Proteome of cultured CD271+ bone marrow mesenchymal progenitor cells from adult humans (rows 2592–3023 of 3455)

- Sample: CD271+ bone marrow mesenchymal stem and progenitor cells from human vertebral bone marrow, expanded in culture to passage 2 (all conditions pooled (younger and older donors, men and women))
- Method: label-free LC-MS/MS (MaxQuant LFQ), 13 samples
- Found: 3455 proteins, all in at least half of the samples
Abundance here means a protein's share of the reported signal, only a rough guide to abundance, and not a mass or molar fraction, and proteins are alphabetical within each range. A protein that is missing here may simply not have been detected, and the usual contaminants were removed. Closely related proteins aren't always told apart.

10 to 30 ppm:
AAGAB (Alpha- and gamma-adaptin-binding protein p34) [Q6PD74]; AATF (Protein AATF) [Q9NY61]; ACAP2 (Arf-GAP with coiled-coil, ANK repeat and PH domain-containing protein 2) [Q15057]; ACSF2 (Medium-chain acyl-CoA ligase ACSF2, mitochondrial) [Q96CM8]; ADA (Adenosine deaminase) [P00813]; AFG3L2 (Mitochondrial inner membrane m-AAA protease component AFG3L2) [Q9Y4W6]; AGL (Glycogen debranching enzyme) [P35573]; AGO1 (Protein argonaute-1) [Q9UL18]; AIFM2 (Ferroptosis suppressor protein 1) [Q9BRQ8]; AK4 (Adenylate kinase 4, mitochondrial) [P27144]; AKT2 (RAC-beta serine/threonine-protein kinase) [P31751]; ALDH6A1 (Methylmalonate-semialdehyde/malonate-semialdehyde dehydrogenase [acylating], mitochondrial) [Q02252]; ALG1 (Chitobiosyldiphosphodolichol beta-mannosyltransferase) [Q9BT22]; ALG5 (Dolichyl-phosphate beta-glucosyltransferase) [Q9Y673]; AMDHD2 (N-acetylglucosamine-6-phosphate deacetylase) [Q9Y303]; ANKRD13A (Ankyrin repeat domain-containing protein 13A) [Q8IZ07]; ANO10 (Anoctamin-10) [Q9NW15]; APBB1IP (Amyloid beta A4 precursor protein-binding family B member 1-interacting protein) [Q7Z5R6]; APP (Amyloid-beta precursor protein) [P05067]; ARFIP2 (Arfaptin-2) [P53365]; ARHGAP18 (Rho GTPase-activating protein 18) [Q8N392]; ARHGEF10 (Rho guanine nucleotide exchange factor 10) [O15013]; ARHGEF18 (Rho guanine nucleotide exchange factor 18) [Q6ZSZ5]; ARIH1 (E3 ubiquitin-protein ligase ARIH1) [Q9Y4X5]; ARL6IP4 (ADP-ribosylation factor-like protein 6-interacting protein 4) [Q66PJ3]; ARMC1 (Armadillo repeat-containing protein 1) [Q9NVT9]; ARMC10 (Armadillo repeat-containing protein 10) [Q8N2F6]; ARMC6 (Armadillo repeat-containing protein 6) [Q6NXE6]; ARMC8 (Armadillo repeat-containing protein 8) [Q8IUR7]; ARMCX3 (Armadillo repeat-containing X-linked protein 3) [Q9UH62].
ASAP2 (Arf-GAP with SH3 domain, ANK repeat and PH domain-containing protein 2) [O43150]; ASCC2 (Activating signal cointegrator 1 complex subunit 2) [Q9H1I8]; ASH2L (Set1/Ash2 histone methyltransferase complex subunit ASH2) [Q9UBL3]; ASPSCR1 (Tether containing UBX domain for GLUT4) [Q9BZE9]; ATP13A3 (Polyamine-transporting ATPase 13A3) [Q9H7F0]; ATP1B1 (Sodium/potassium-transporting ATPase subunit beta-1) [P05026]; ATP2C1 (Calcium-transporting ATPase type 2C member 1) [P98194]; B3GLCT (Beta-1,3-glucosyltransferase) [Q6Y288]; BABAM1 (BRISC and BRCA1-A complex member 1) [Q9NWV8]; BCAT2 (Branched-chain-amino-acid aminotransferase, mitochondrial) [O15382]; BICD2 (Protein bicaudal D homolog 2) [Q8TD16]; BMS1 (Ribosome biogenesis protein BMS1 homolog) [Q14692]; BYSL (Bystin) [Q13895]; C11orf54 (Ester hydrolase C11orf54) [Q9H0W9]; CALCOCO2 (Calcium-binding and coiled-coil domain-containing protein 2) [Q13137]; CAMK2G (Calcium/calmodulin-dependent protein kinase type II subunit gamma) [Q13555]; CASP6 (Caspase-6) [P55212]; CBL (E3 ubiquitin-protein ligase CBL) [P22681]; CC2D1A (Coiled-coil and C2 domain-containing protein 1A) [Q6P1N0]; CCDC25 (Coiled-coil domain-containing protein 25) [Q86WR0]; CCDC50 (Coiled-coil domain-containing protein 50) [Q8IVM0]; CCZ1/CCZ1B (Vacuolar fusion protein CCZ1 homolog) [P86791]; CDC27 (Cell division cycle protein 27 homolog) [P30260]; CDK4 (Cyclin-dependent kinase 4) [P11802]; CDK5 (Cyclin-dependent kinase 5) [Q00535]; CERT1 (Ceramide transfer protein) [Q9Y5P4]; CHMP3 (Charged multivesicular body protein 3) [Q9Y3E7]; CISD1 (CDGSH iron-sulfur domain-containing protein 1) [Q9NZ45]; CLMP (CXADR-like membrane protein) [Q9H6B4]; CLPP (ATP-dependent Clp protease proteolytic subunit, mitochondrial) [Q16740].
CLPX (ATP-dependent clpX-like chaperone, mitochondrial) [O76031]; CLUH (Clustered mitochondria protein homolog) [O75153]; CNOT3 (CCR4-NOT transcription complex subunit 3) [O75175]; CNPY4 (Protein canopy homolog 4) [Q8N129]; COA6 (Cytochrome c oxidase assembly factor 6 homolog) [Q5JTJ3]; COG1 (Conserved oligomeric Golgi complex subunit 1) [Q8WTW3]; COG2 (Conserved oligomeric Golgi complex subunit 2) [Q14746]; COG5 (Conserved oligomeric Golgi complex subunit 5) [Q9UP83]; COG6 (Conserved oligomeric Golgi complex subunit 6) [Q9Y2V7]; COG7 (Conserved oligomeric Golgi complex subunit 7) [P83436]; COMMD10 (COMM domain-containing protein 10) [Q9Y6G5]; CPA4 (Carboxypeptidase A4) [Q9UI42]; CPEB4 (Cytoplasmic polyadenylation element-binding protein 4) [Q17RY0]; CPSF2 (Cleavage and polyadenylation specificity factor subunit 2) [Q9P2I0]; CPSF7 (Cleavage and polyadenylation specificity factor subunit 7) [Q8N684]; CPT1A (Carnitine O-palmitoyltransferase 1, liver isoform) [P50416]; CPT2 (Carnitine O-palmitoyltransferase 2, mitochondrial) [P23786]; CRAT (Carnitine O-acetyltransferase) [P43155]; CRYBG1 (Beta/gamma crystallin domain-containing protein 1) [Q9Y4K1]; CSNK1A1 (Casein kinase I isoform alpha) [P48729]; CTNNBL1 (Beta-catenin-like protein 1) [Q8WYA6]; CTSC (Dipeptidyl peptidase 1) [P53634]; CUL4A (Cullin-4A) [Q13619]; CYP1B1 (Cytochrome P450 1B1) [Q16678]; DAP (Death-associated protein 1) [P51397]; DARS2 (Aspartate--tRNA ligase, mitochondrial) [Q6PI48]; DBT (Lipoamide acyltransferase component of branched-chain alpha-keto acid dehydrogenase complex, mitochondrial) [P11182]; DCLK1 (Serine/threonine-protein kinase DCLK1) [O15075]; DCTPP1 (dCTP pyrophosphatase 1) [Q9H773]; DDX20 (Probable ATP-dependent RNA helicase DDX20) [Q9UHI6].
DDX47 (Probable ATP-dependent RNA helicase DDX47) [Q9H0S4]; DDX50 (ATP-dependent RNA helicase DDX50) [Q9BQ39]; DGKA (Diacylglycerol kinase alpha) [P23743]; DHX29 (ATP-dependent RNA helicase DHX29) [Q7Z478]; DHX36 (ATP-dependent DNA/RNA helicase DHX36) [Q9H2U1]; DIS3 (Exosome complex exonuclease RRP44) [Q9Y2L1]; DNAJC2 (DnaJ homolog subfamily C member 2) [Q99543]; DNMBP (Dynamin-binding protein) [Q6XZF7]; DOCK10 (Dedicator of cytokinesis protein 10) [Q96BY6]; DOCK5 (Dedicator of cytokinesis protein 5) [Q9H7D0]; DPP7 (Dipeptidyl peptidase 2) [Q9UHL4]; EEFSEC (Selenocysteine-specific elongation factor) [P57772]; EIF2B4 (Translation initiation factor eIF2B subunit delta) [Q9UI10]; EIF2D (Eukaryotic translation initiation factor 2D) [P41214]; ELAC2 (Zinc phosphodiesterase ELAC protein 2) [Q9BQ52]; ELP2 (Elongator complex protein 2) [Q6IA86]; EMC3 (ER membrane protein complex subunit 3) [Q9P0I2]; EMG1 (Ribosomal RNA small subunit methyltransferase NEP1) [Q92979]; EML1 (Echinoderm microtubule-associated protein-like 1) [O00423]; EML2 (Echinoderm microtubule-associated protein-like 2) [O95834]; ENY2 (Transcription and mRNA export factor ENY2) [Q9NPA8]; EPG5 (Ectopic P granules protein 5 homolog) [Q9HCE0]; ERC1 (ELKS/Rab6-interacting/CAST family member 1) [Q8IUD2]; ERLEC1 (Endoplasmic reticulum lectin 1) [Q96DZ1]; EXOC4 (Exocyst complex component 4) [Q96A65]; EXOC7 (Exocyst complex component 7) [Q9UPT5]; EXOSC1 (Exosome complex component CSL4) [Q9Y3B2]; EXOSC3 (Exosome complex component RRP40) [Q9NQT5]; EXOSC6 (Exosome complex component MTR3) [Q5RKV6]; EXOSC8 (Exosome complex component RRP43) [Q96B26].
FADS2 (Acyl-CoA 6-desaturase) [O95864]; FAF1 (FAS-associated factor 1) [Q9UNN5]; FAM162A (Protein FAM162A) [Q96A26]; FBXL18 (F-box/LRR-repeat protein 18) [Q96ME1]; FECH (Ferrochelatase, mitochondrial) [P22830]; FKBP15 (FK506-binding protein 15) [Q5T1M5]; FMR1 (Fragile X messenger ribonucleoprotein 1) [Q06787]; FNTB (Protein farnesyltransferase subunit beta) [P49356]; FOXK1 (Forkhead box protein K1) [P85037]; FYCO1 (FYVE and coiled-coil domain-containing protein 1) [Q9BQS8]; GAK (Cyclin-G-associated kinase) [O14976]; GATD1 (Glutamine amidotransferase-like class 1 domain-containing protein 1) [Q8NB37]; GCDH (Glutaryl-CoA dehydrogenase, mitochondrial) [Q92947]; GGT5 (Glutathione hydrolase 5 proenzyme) [P36269]; GLIPR2 (Golgi-associated plant pathogenesis-related protein 1) [Q9H4G4]; GLMN (Glomulin) [Q92990]; GLYR1 (Cytokine-like nuclear factor N-PAC) [Q49A26]; GNE (Bifunctional UDP-N-acetylglucosamine 2-epimerase/N-acetylmannosamine kinase) [Q9Y223]; GOLGA4 (Golgin subfamily A member 4) [Q13439]; GOLGA5 (Golgin subfamily A member 5) [Q8TBA6]; GTPBP1 (GTP-binding protein 1) [O00178]; H1-0 (Histone H1.0) [P07305]; HAGH (Hydroxyacylglutathione hydrolase, mitochondrial) [Q16775]; HCCS (Holocytochrome c-type synthase) [P53701]; HGFAC (Hepatocyte growth factor activator serine protease) [Q04756]; HGH1 (Protein HGH1 homolog) [Q9BTY7]; HIGD1A/HIGD1C (HIG1 domain family member 1A, mitochondrial) [Q9Y241]; HMBS (Porphobilinogen deaminase) [P08397]; HRAS (GTPase HRas) [P01112]; HSD17B11 (Estradiol 17-beta-dehydrogenase 11) [Q8NBQ5].
HTATSF1 (17S U2 SnRNP complex component HTATSF1) [O43719]; HTRA2 (Serine protease HTRA2, mitochondrial) [O43464]; IK (Protein Red) [Q13123]; IKBKB (Inhibitor of nuclear factor kappa-B kinase subunit beta) [O14920]; ILKAP (Integrin-linked kinase-associated serine/threonine phosphatase 2C) [Q9H0C8]; INTS3 (Integrator complex subunit 3) [Q68E01]; ITCH (E3 ubiquitin-protein ligase Itchy homolog) [Q96J02]; ITGBL1 (Integrin beta-like protein 1) [O95965]; IWS1 (Protein IWS1 homolog) [Q96ST2]; KCMF1 (E3 ubiquitin-protein ligase KCMF1) [Q9P0J7]; KLC2 (Kinesin light chain 2) [Q9H0B6]; KRT18 (Keratin, type I cytoskeletal 18) [P05783]; LANCL2 (LanC-like protein 2) [Q9NS86]; LAS1L (Ribosomal biogenesis protein LAS1L) [Q9Y4W2]; LCMT1 (Leucine carboxyl methyltransferase 1) [Q9UIC8]; LIPA (Lysosomal acid lipase/cholesteryl ester hydrolase) [P38571]; LMOD1 (Leiomodin-1) [P29536]; LRCH3 (DISP complex protein LRCH3) [Q96II8]; LRP10 (Low-density lipoprotein receptor-related protein 10) [Q7Z4F1]; LRRC40 (Leucine-rich repeat-containing protein 40) [Q9H9A6]; LRRFIP2 (Leucine-rich repeat flightless-interacting protein 2) [Q9Y608]; LRSAM1 (E3 ubiquitin-protein ligase LRSAM1) [Q6UWE0]; LSG1 (Large subunit GTPase 1 homolog) [Q9H089]; LTN1 (E3 ubiquitin-protein ligase listerin) [O94822]; LTV1 (Protein LTV1 homolog) [Q96GA3]; LUM (Lumican) [P51884]; LYST (Lysosomal-trafficking regulator) [Q99698]; LZTFL1 (Leucine zipper transcription factor-like protein 1) [Q9NQ48]; MAP3K20 (Mitogen-activated protein kinase kinase kinase 20) [Q9NYL2]; MAPKAPK2 (MAP kinase-activated protein kinase 2) [P49137].
MCU (Calcium uniporter protein, mitochondrial) [Q8NE86]; METTL1 (tRNA (guanine-N(7)-)-methyltransferase) [Q9UBP6]; MGAT1 (Alpha-1,3-mannosyl-glycoprotein 2-beta-N-acetylglucosaminyltransferase) [P26572]; MGMT (Methylated-DNA--protein-cysteine methyltransferase) [P16455]; MICAL2 ([F-actin]-monooxygenase MICAL2) [O94851]; MICALL1 (MICAL-like protein 1) [Q8N3F8]; MMUT (Methylmalonyl-CoA mutase, mitochondrial) [P22033]; MON2 (Protein MON2 homolog) [Q7Z3U7]; MOV10 (Helicase MOV-10) [Q9HCE1]; MPDU1 (Mannose-P-dolichol utilization defect 1 protein) [O75352]; MRPL15 (Large ribosomal subunit protein uL15m) [Q9P015]; MRPL28 (Large ribosomal subunit protein bL28m) [Q13084]; MRPL37 (Large ribosomal subunit protein mL37) [Q9BZE1]; MRPL38 (Large ribosomal subunit protein mL38) [Q96DV4]; MRPL39 (Large ribosomal subunit protein mL39) [Q9NYK5]; MRPL4 (Large ribosomal subunit protein uL4m) [Q9BYD3]; MRPL44 (Large ribosomal subunit protein mL44) [Q9H9J2]; MRPL53 (Large ribosomal subunit protein mL53) [Q96EL3]; MRPL9 (Large ribosomal subunit protein bL9m) [Q9BYD2]; MRPS18B (Small ribosomal subunit protein mS40) [Q9Y676]; MRPS2 (Small ribosomal subunit protein uS2m) [Q9Y399]; MRPS25 (Small ribosomal subunit protein mS25) [P82663]; MRPS31 (Small ribosomal subunit protein mS31) [Q92665]; MRPS35 (Small ribosomal subunit protein mS35) [P82673]; MRPS6 (Small ribosomal subunit protein bS6m) [P82932]; MRPS9 (Small ribosomal subunit protein uS9m) [P82933]; MRRF (Ribosome-recycling factor, mitochondrial) [Q96E11]; MSH2 (DNA mismatch repair protein Msh2) [P43246]; MTCH1 (Mitochondrial carrier homolog 1) [Q9NZJ7]; MTDH (Protein LYRIC) [Q86UE4].
MTX1 (Metaxin-1) [Q13505]; MVK (Mevalonate kinase) [Q03426]; MZT2B/MZT2A (Mitotic-spindle organizing protein 2B) [Q6NZ67]; NAA25 (N-alpha-acetyltransferase 25, NatB auxiliary subunit) [Q14CX7]; NAGLU (Alpha-N-acetylglucosaminidase) [P54802]; NAPG (Gamma-soluble NSF attachment protein) [Q99747]; NAT10 (RNA cytidine acetyltransferase) [Q9H0A0]; NAV1 (Neuron navigator 1) [Q8NEY1]; NBR1 (Next to BRCA1 gene 1 protein) [Q14596]; NCAPD2 (Condensin complex subunit 1) [Q15021]; NCAPG (Condensin complex subunit 3) [Q9BPX3]; NCSTN (Nicastrin) [Q92542]; NDUFA12 (NADH dehydrogenase [ubiquinone] 1 alpha subcomplex subunit 12) [Q9UI09]; NDUFA7 (NADH dehydrogenase [ubiquinone] 1 alpha subcomplex subunit 7) [O95182]; NDUFB3 (NADH dehydrogenase [ubiquinone] 1 beta subcomplex subunit 3) [O43676]; NDUFS6 (NADH dehydrogenase [ubiquinone] iron-sulfur protein 6, mitochondrial) [O75380]; NECTIN2 (Nectin-2) [Q92692]; NFKB2 (Nuclear factor NF-kappa-B p100 subunit) [Q00653]; NFS1 (Cysteine desulfurase) [Q9Y697]; NFU1 (NFU1 iron-sulfur cluster scaffold homolog, mitochondrial) [Q9UMS0]; NIBAN1 (Protein Niban 1) [Q9BZQ8]; NIPSNAP2 (Protein NipSnap homolog 2) [O75323]; NLE1 (Notchless protein homolog 1) [Q9NVX2]; NMD3 (60S ribosomal export protein NMD3) [Q96D46]; NMI (N-myc-interactor) [Q13287]; NOB1 (RNA-binding protein NOB1) [Q9ULX3]; NOL6 (Nucleolar protein 6) [Q9H6R4]; NOL9 (Polynucleotide 5'-hydroxyl-kinase NOL9) [Q5SY16]; NOSIP (Nitric oxide synthase-interacting protein) [Q9Y314]; NQO2 (Ribosyldihydronicotinamide dehydrogenase [quinone]) [P16083].
NR3C1 (Glucocorticoid receptor) [P04150]; NUDT16 (U8 snoRNA-decapping enzyme) [Q96DE0]; NUMB (Protein numb homolog) [P49757]; NUP35 (Nucleoporin NUP35) [Q8NFH5]; NUP50 (Nuclear pore complex protein Nup50) [Q9UKX7]; OGFR (Opioid growth factor receptor) [Q9NZT2]; OLFML3 (Olfactomedin-like protein 3) [Q9NRN5]; OSBPL11 (Oxysterol-binding protein-related protein 11) [Q9BXB4]; OSBPL3 (Oxysterol-binding protein-related protein 3) [Q9H4L5]; OSBPL8 (Oxysterol-binding protein-related protein 8) [Q9BZF1]; PACS1 (Phosphofurin acidic cluster sorting protein 1) [Q6VY07]; PAF1 (RNA polymerase II-associated factor 1 homolog) [Q8N7H5]; PAPOLA/PAPOLB (Poly(A) polymerase alpha) [P51003]; PATL1 (Protein PAT1 homolog 1) [Q86TB9]; PCID2 (PCI domain-containing protein 2) [Q5JVF3]; PEAK1 (Inactive tyrosine-protein kinase PEAK1) [Q9H792]; PI4KA (Phosphatidylinositol 4-kinase alpha) [P42356]; PIEZO1 (Piezo-type mechanosensitive ion channel component 1) [Q92508]; PIGS (GPI-anchor transamidase component PIGS) [Q96S52]; PIGT (GPI-anchor transamidase component PIGT) [Q969N2]; PIH1D1 (PIH1 domain-containing protein 1) [Q9NWS0]; PIK3C3 (Phosphatidylinositol 3-kinase catalytic subunit type 3) [Q8NEB9]; PIP4K2C (Phosphatidylinositol 5-phosphate 4-kinase type-2 gamma) [Q8TBX8]; PKN1 (Serine/threonine-protein kinase N1) [Q16512]; PLA2G4A (Cytosolic phospholipase A2) [P47712]; PLEKHO2 (Pleckstrin homology domain-containing family O member 2) [Q8TD55]; PLRG1 (Pleiotropic regulator 1) [O43660]; PNKP (Bifunctional polynucleotide phosphatase/kinase) [Q96T60]; PNPLA6 (Patatin-like phospholipase domain-containing protein 6) [Q8IY17]; POGLUT1 (Protein O-glucosyltransferase 1) [Q8NBL1].
POLDIP2 (Polymerase delta-interacting protein 2) [Q9Y2S7]; POLDIP3 (Polymerase delta-interacting protein 3) [Q9BY77]; POLE3 (DNA polymerase epsilon subunit 3) [Q9NRF9]; POLR1D (DNA-directed RNA polymerases I and III subunit RPAC2) [P0DPB6]; POLR2A (DNA-directed RNA polymerase II subunit RPB1) [P24928]; PPM1A (Protein phosphatase 1A) [P35813]; PPP1R10 (Serine/threonine-protein phosphatase 1 regulatory subunit 10) [Q96QC0]; PPP2R5C (Serine/threonine-protein phosphatase 2A 56 kDa regulatory subunit gamma isoform) [Q13362]; PPP2R5E (Serine/threonine-protein phosphatase 2A 56 kDa regulatory subunit epsilon isoform) [Q16537]; PPP3CB (Serine/threonine-protein phosphatase 2B catalytic subunit beta isoform) [P16298]; PREPL (Prolyl endopeptidase-like) [Q4J6C6]; PRKAB1 (5'-AMP-activated protein kinase subunit beta-1) [Q9Y478]; PRKCI (Protein kinase C iota type) [P41743]; PRKD1 (Serine/threonine-protein kinase D1) [Q15139]; PRMT3 (Protein arginine N-methyltransferase 3) [O60678]; PRP4K (Serine/threonine-protein kinase PRP4 homolog) [Q13523]; PSME4 (Proteasome activator complex subunit 4) [Q14997]; PTCD3 (Small ribosomal subunit protein mS39) [Q96EY7]; PTPN14 (Tyrosine-protein phosphatase non-receptor type 14) [Q15678]; PWP2 (Periodic tryptophan protein 2 homolog) [Q15269]; PYCARD (Apoptosis-associated speck-like protein containing a CARD) [Q9ULZ3]; QNG1 (Queuosine 5'-phosphate N-glycosylase/hydrolase) [Q5T6V5]; QPRT (Nicotinate-nucleotide pyrophosphorylase [carboxylating]) [Q15274]; QRICH1 (Transcriptional regulator QRICH1) [Q2TAL8]; RAB22A (Ras-related protein Rab-22A) [Q9UL26]; RAB4A (Ras-related protein Rab-4A) [P20338]; RAF1 (RAF proto-oncogene serine/threonine-protein kinase) [P04049]; RALB (Ras-related protein Ral-B) [P11234]; RASA3 (Ras GTPase-activating protein 3) [Q14644]; RBM10 (RNA-binding protein 10) [P98175].
RBM42 (RNA-binding protein 42) [Q9BTD8]; RCOR1/RCOR3 (REST corepressor 1) [Q9UKL0]; RDH14 (Retinol dehydrogenase 14) [Q9HBH5]; RHOT2 (Mitochondrial Rho GTPase 2) [Q8IXI1]; RIDA (2-iminobutanoate/2-iminopropanoate deaminase) [P52758]; RILPL1 (RILP-like protein 1) [Q5EBL4]; RIMOC1 (RAB7A-interacting MON1-CCZ1 complex subunit 1) [A6NDU8]; RIOK2 (Serine/threonine-protein kinase RIO2) [Q9BVS4]; RIPOR1 (Rho family-interacting cell polarization regulator 1) [Q6ZS17]; RMDN3 (Regulator of microtubule dynamics protein 3) [Q96TC7]; RNASEH2A (Ribonuclease H2 subunit A) [O75792]; RNASEH2C (Ribonuclease H2 subunit C) [Q8TDP1]; RNF114 (E3 ubiquitin-protein ligase RNF114) [Q9Y508]; RNF213 (E3 ubiquitin-protein ligase RNF213) [Q63HN8]; RPP30 (Ribonuclease P protein subunit p30) [P78346]; RRP1 (Ribosomal RNA processing protein 1 homolog A) [P56182]; RRP12 (RRP12-like protein) [Q5JTH9]; SCFD2 (Sec1 family domain-containing protein 2) [Q8WU76]; SCRN2 (Secernin-2) [Q96FV2]; SDSL (Serine dehydratase-like) [Q96GA7]; SEPTIN10 (Septin-10) [Q9P0V9]; SEPTIN8 (Septin-8) [Q92599]; SERPINB8 (Serpin B8) [P50452]; SGTB (Small glutamine-rich tetratricopeptide repeat-containing protein beta) [Q96EQ0]; SIAE (Sialate O-acetylesterase) [Q9HAT2]; SIL1 (Nucleotide exchange factor SIL1) [Q9H173]; SLAIN2 (SLAIN motif-containing protein 2) [Q9P270]; SLC12A9 (Solute carrier family 12 member 9) [Q9BXP2]; SLC25A22 (Mitochondrial glutamate carrier 1) [Q9H936]; SLC35E1 (Solute carrier family 35 member E1) [Q96K37].
SLC44A1 (Choline transporter-like protein 1) [Q8WWI5]; SMAP2 (Stromal membrane-associated protein 2) [Q8WU79]; SMARCA5 (SWI/SNF-related matrix-associated actin-dependent regulator of chromatin subfamily A member 5) [O60264]; SMARCB1 (SWI/SNF-related matrix-associated actin-dependent regulator of chromatin subfamily B member 1) [Q12824]; SMARCE1 (SWI/SNF-related matrix-associated actin-dependent regulator of chromatin subfamily E member 1) [Q969G3]; SMCHD1 (Structural maintenance of chromosomes flexible hinge domain-containing protein 1) [A6NHR9]; SMNDC1 (Survival of motor neuron-related-splicing factor 30) [O75940]; SMTN (Smoothelin) [P53814]; SNAP29 (Synaptosomal-associated protein 29) [O95721]; SNTB1 (Beta-1-syntrophin) [Q13884]; SNX27 (Sorting nexin-27) [Q96L92]; SNX4 (Sorting nexin-4) [O95219]; SPG21 (Maspardin) [Q9NZD8]; SPIN1/SPIN3/SPIN2B/… (Spindlin-1) [Q9Y657]; SPNS1 (Protein spinster homolog 1) [Q9H2V7]; SPR (Sepiapterin reductase) [P35270]; SRA1 (Steroid receptor RNA activator 1) [Q9HD15]; SRPK1 (SRSF protein kinase 1) [Q96SB4]; SRPK2 (SRSF protein kinase 2) [P78362]; SRXN1 (Sulfiredoxin-1) [Q9BYN0]; SSU72 (RNA polymerase II subunit A C-terminal domain phosphatase SSU72) [Q9NP77]; STIM1 (Stromal interaction molecule 1) [Q13586]; STING1 (Stimulator of interferon genes protein) [Q86WV6]; STX4 (Syntaxin-4) [Q12846]; SYNC (Syncoilin) [Q9H7C4]; SYNJ2 (Synaptojanin-2) [O15056]; SYNPO (Synaptopodin) [Q8N3V7]; TAB1 (TGF-beta-activated kinase 1 and MAP3K7-binding protein 1) [Q15750]; TATDN1 (Deoxyribonuclease TATDN1) [Q6P1N9]; TBC1D10B (TBC1 domain family member 10B) [Q4KMP7].
TBC1D13 (TBC1 domain family member 13) [Q9NVG8]; TBC1D5 (TBC1 domain family member 5) [Q92609]; TBCC (Tubulin-specific chaperone C) [Q15814]; TCAF1 (TRPM8 channel-associated factor 1) [Q9Y4C2]; TCF25 (Ribosome quality control complex subunit TCF25) [Q9BQ70]; TEX10 (Testis-expressed protein 10) [Q9NXF1]; TFCP2 (Alpha-globin transcription factor CP2) [Q12800]; THADA (tRNA (32-2'-O)-methyltransferase regulator THADA) [Q6YHU6]; THOC2 (THO complex subunit 2) [Q8NI27]; THOC3 (THO complex subunit 3) [Q96J01]; THOC6 (THO complex subunit 6) [Q86W42]; THUMPD3 (tRNA (guanine(6)-N(2))-methyltransferase THUMP3) [Q9BV44]; THYN1 (Thymocyte nuclear protein 1) [Q9P016]; TIMM10 (Mitochondrial import inner membrane translocase subunit Tim10) [P62072]; TIMM23 (Mitochondrial import inner membrane translocase subunit Tim23) [O14925]; TIMM50 (Mitochondrial import inner membrane translocase subunit TIM50) [Q3ZCQ8]; TJP2 (Tight junction protein 2) [Q9UDY2]; TKFC (Triokinase/FMN cyclase) [Q3LXA3]; TMEM181 (Transmembrane protein 181) [Q9P2C4]; TMEM214 (Transmembrane protein 214) [Q6NUQ4]; TMX2 (Thioredoxin-related transmembrane protein 2) [Q9Y320]; TMX4 (Thioredoxin-related transmembrane protein 4) [Q9H1E5]; TNPO2 (Transportin-2) [O14787]; TNS1 (Tensin-1) [Q9HBL0]; TOP2B (DNA topoisomerase 2-beta) [Q02880]; TOR1B (Torsin-1B) [O14657]; TPMT (Thiopurine S-methyltransferase) [P51580]; TRADD (Tumor necrosis factor receptor type 1-associated DEATH domain protein) [Q15628]; TRAPPC5 (Trafficking protein particle complex subunit 5) [Q8IUR0]; TRAPPC8 (Trafficking protein particle complex subunit 8) [Q9Y2L5].
TRIM56 (E3 ubiquitin-protein ligase TRIM56) [Q9BRZ2]; TRIP4 (Activating signal cointegrator 1) [Q15650]; TRMT5 (tRNA (guanine(37)-N(1))-methyltransferase) [Q32P41]; TTC17 (Tetratricopeptide repeat protein 17) [Q96AE7]; TUBA4A (Tubulin alpha-4A chain) [P68366]; TXNDC9 (Thioredoxin domain-containing protein 9) [O14530]; TXNL4A (Thioredoxin-like protein 4A) [P83876]; UBAP1 (Ubiquitin-associated protein 1) [Q9NZ09]; UBAP2 (Ubiquitin-associated protein 2) [Q5T6F2]; UBE3A (Ubiquitin-protein ligase E3A) [Q05086]; UBE4B (Ubiquitin conjugation factor E4 B) [O95155]; UBQLN4 (Ubiquilin-4) [Q9NRR5]; UBXN6 (UBX domain-containing protein 6) [Q9BZV1]; UCK2 (Uridine-cytidine kinase 2) [Q9BZX2]; UQCR10 (Cytochrome b-c1 complex subunit 9) [Q9UDW1]; UTP14A (U3 small nucleolar RNA-associated protein 14 homolog A) [Q9BVJ6]; VCAN (Versican core protein) [P13611]; VPS11 (Vacuolar protein sorting-associated protein 11 homolog) [Q9H270]; VPS18 (Vacuolar protein sorting-associated protein 18 homolog) [Q9P253]; VPS26C (Vacuolar protein sorting-associated protein 26C) [O14972]; VPS33A (Vacuolar protein sorting-associated protein 33A) [Q96AX1]; VPS36 (Vacuolar protein-sorting-associated protein 36) [Q86VN1]; VPS37A (Vacuolar protein sorting-associated protein 37A) [Q8NEZ2]; VPS45 (Vacuolar protein sorting-associated protein 45) [Q9NRW7]; VPS51 (Vacuolar protein sorting-associated protein 51 homolog) [Q9UID3]; WAPL (Wings apart-like protein homolog) [Q7Z5K2]; WASH3P/WASH2P/WASHC1 (Putative WAS protein family homolog 3) [C4AMC7]; WBP11 (WW domain-binding protein 11) [Q9Y2W2]; WDR26 (WD repeat-containing protein 26) [Q9H7D7]; WDR36 (WD repeat-containing protein 36) [Q8NI36].
WDR43 (WD repeat-containing protein 43) [Q15061]; WDR44 (WD repeat-containing protein 44) [Q5JSH3]; WDR5 (WD repeat-containing protein 5) [P61964]; WDR6 (tRNA (34-2'-O)-methyltransferase regulator WDR6) [Q9NNW5]; WLS (Protein wntless homolog) [Q5T9L3]; WNK1 (Serine/threonine-protein kinase WNK1) [Q9H4A3]; XPO4 (Exportin-4) [Q9C0E2]; XPO5 (Exportin-5) [Q9HAV4]; ZC3H14 (Zinc finger CCCH domain-containing protein 14) [Q6PJT7]; ZFYVE21 (Zinc finger FYVE domain-containing protein 21) [Q9BQ24]; ZNF622 (Cytoplasmic 60S subunit biogenesis factor ZNF622) [Q969S3]; ZW10 (Centromere/kinetochore protein zw10 homolog) [O43264].